**PBANKA_1441100 haloacid dehalogenase-like hydrolase, putative in Plasmodium berghei**

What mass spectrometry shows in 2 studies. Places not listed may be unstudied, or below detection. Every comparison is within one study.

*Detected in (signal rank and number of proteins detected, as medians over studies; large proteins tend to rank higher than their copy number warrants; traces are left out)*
- zygotes | #46 of 1200 (1 study)
- salivary gland (Anopheles gambiae with Plasmodium berghei) | #950 of 3000 (1 study)

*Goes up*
- salivary glands of adult female Anopheles gambiae mosquitoes; Plasmodium berghei infection vs uninfected: quantified only in P. berghei infected (n=3)